ALK tyrosine kinase receptor (ALK), Homo sapiens

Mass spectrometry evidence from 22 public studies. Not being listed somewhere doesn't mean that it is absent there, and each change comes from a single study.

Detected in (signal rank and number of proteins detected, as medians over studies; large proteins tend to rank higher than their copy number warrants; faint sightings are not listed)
bronchial epithelial cells  #450 of 3700 (1 study)
NB1 cells  #910 of 8300 (2 studies, 210 to 1600)
SH-SY5Y cells  #3200 of 7500 (8 studies, middle half 2600 to 4100)
iPSC-derived neurons  #3500 of 7500 (2 studies, 3000 to 3900)
lymphoma cell lines  #4200 of 9100 (1 study)
KCNR cells  #5100 of 8700 (1 study)
Mast97 cells  #5800 of 8700 (1 study)
MAST109 cells  #6000 of 8700 (1 study)

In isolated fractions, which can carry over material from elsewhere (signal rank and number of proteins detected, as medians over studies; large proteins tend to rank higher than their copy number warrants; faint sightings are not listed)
neuroblastoma xenograft, plasma membrane  #930 of 4300 (1 study)
NBL-S cells, plasma membrane  #1200 of 4800 (1 study)

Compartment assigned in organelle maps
plasma membrane  iNeurons

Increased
PHLDA1 silencing vs control shRNA [human IMR-32 neuroblastoma cells stably transduced with shRNA lentivirus]: 2.8× (n=5)
9 days of differentiation vs undifferentiated iPSCs [human iPSC-derived NGN2-induced glial-free excitatory neurons (igNeurons) differentiated from iPSCs]: quantified only in Day 9 (n=3)
day 15 vs day 9 of differentiation [human iPSC-derived NGN2-induced glial-free excitatory neurons (igNeurons) differentiated from iPSCs]: 1.9× (n=3)
day 40 neurons vs undifferentiated iPSCs [human iPSC-derived NGN2-induced glial-free excitatory neurons (igNeurons) differentiated from iPSCs]: quantified only in Day 40 (n=3)
day 14 of neuronal induction vs undifferentiated iPSCs [human iPSC-derived cells carrying doxycycline-inducible NGN2, cultured feeder-free]: quantified only in Day 14 neurons (n=3)
day 7 of neuronal differentiation vs undifferentiated iPSCs [human KOLF2.1J iPSCs differentiated into neurons in culture]: 2.7× (n=5)
day 10 of neuronal differentiation vs undifferentiated iPSCs [human KOLF2.1J iPSCs differentiated into neurons in culture]: 3.1× (n=5)
day 14 of neuronal differentiation vs undifferentiated iPSCs [human KOLF2.1J iPSCs differentiated into neurons in culture]: 4.5× (n=5)
day 21 of neuronal differentiation vs undifferentiated iPSCs [human KOLF2.1J iPSCs differentiated into neurons in culture]: 4.9× (n=5)
day 28 of neuronal differentiation vs undifferentiated iPSCs [human KOLF2.1J iPSCs differentiated into neurons in culture]: 5.9× (n=5)
ALKAL2 with lorlatinib vs ALKAL2 alone, 24 h [human NB1 neuroblastoma cells]: 1.3× (n=2)
differentiated vs undifferentiated, wild type [human SH-SY5Y neuroblastoma cells]: 26× (n=3)
retinoic acid in 10% FBS for 6 days vs undifferentiated [human SH-SY5Y neuroblastoma cells]: 3.3× (n=3)
retinoic acid then retinoic acid plus TPA in 10% FBS for 6 days vs undifferentiated [human SH-SY5Y neuroblastoma cells]: 1.5× (n=3)
retinoic acid in 3% FBS for 6 days vs undifferentiated [human SH-SY5Y neuroblastoma cells]: 3.3× (n=3)
retinoic acid then retinoic acid plus TPA in 3% FBS for 6 days vs undifferentiated [human SH-SY5Y neuroblastoma cells]: 2.1× (n=3)

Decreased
ALKAL2 (24 h) vs untreated [human NB1 neuroblastoma cells]: 1.4× (n=2)
heterozygous USP7 knockout vs wild type, differentiated [human SH-SY5Y neuroblastoma cells]: 1.7× (n=3)
VZV infection (48 h) vs uninfected [human SK-N-BE2 neuroblastoma cells]: 1.9× (n=12)
VZV infection (30 h) vs uninfected [human SK-N-BE2 neuroblastoma cells]: 1.9× (n=4)

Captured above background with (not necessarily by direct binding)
CCDC88A-ALK pull-down vs empty vector pull-down [affinity purifications from immortalized normal human astrocytes]: quantified only in CCDC88A-ALK (n=3)
PPP1CB-ALK pull-down vs empty vector pull-down [affinity purifications from immortalized normal human astrocytes]: quantified only in PPP1CB-ALK (n=3)
endocytosed biotinylated capture vs control capture, hypoxia [streptavidin pull-downs from patient-derived glioblastoma culture U3047MG]: quantified only in Endocytosed hypoxia (n=3)